## Pabp2 (Polyadenylate-binding protein 2) in Drosophila melanogaster [Q7KNF2]

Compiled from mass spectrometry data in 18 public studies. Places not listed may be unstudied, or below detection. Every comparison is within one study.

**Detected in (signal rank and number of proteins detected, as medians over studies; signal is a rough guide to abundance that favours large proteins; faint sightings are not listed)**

• S2 cells; #570 of 1400 (1 study)
• S2 cells (Drosophila melanogaster with Cricket paralysis virus); #580 of 1400 (1 study)
• embryo; #920 of 1600 (1 study)
• head; #1900 of 5300 (3 studies, 1700 to 2900)
• midgut; #1400 of 2400 (1 study)
• testis; #2300 of 5700 (1 study)
• whole body; #2200 of 4900 (2 studies, 1200 to 3100)
• prepupa; #4800 of 6900 (1 study)

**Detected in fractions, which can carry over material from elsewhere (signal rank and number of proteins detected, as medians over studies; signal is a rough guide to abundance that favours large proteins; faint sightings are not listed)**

• L2-4 cells, chromatin; #240 of 3400 (1 study)
• L2-4 cells, soluble nuclear extract; #280 of 3800 (1 study)
• embryo, nucleus; #430 of 3600 (1 study)
• ovarian somatic cells, chromatin; #200 of 690 (1 study)
• L2-4 cells, cytoplasm; #460 of 3300 (1 study)
• L2-4 cells, membranes; #640 of 3900 (1 study)
• Kc167 cells, nucleus; #900 of 3600 (1 study)
• L2-4 cells, final pellet; #890 of 3300 (1 study)

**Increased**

• dissected guts of adult female Drosophila melanogaster | P. entomophila infection (16 h) vs uninfected | 2.1-fold (n=5)

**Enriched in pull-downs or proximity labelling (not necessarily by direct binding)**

• anti-protein A pull-downs from cryo-milled Drosophila melanogaster embryos | NTAP-Ph pull-down vs mock pull-down | 3.4-fold (n=3)
• anti-FLAG pull-downs from Drosophila melanogaster ovaries | H2A.Z-FlagHA pull-down vs control pull-down | quantified only in H2A.Z bait (n=3)
• peptides released from oligo-dT pull-downs of Drosophila S2 cells | formaldehyde crosslinked vs non-crosslinked | quantified only in FA (n=3)
• nucleic acid affinity pull-downs from lysates of Drosophila melanogaster S2 cells | poly(A:U) vs poly(U) | 120-fold (n=3)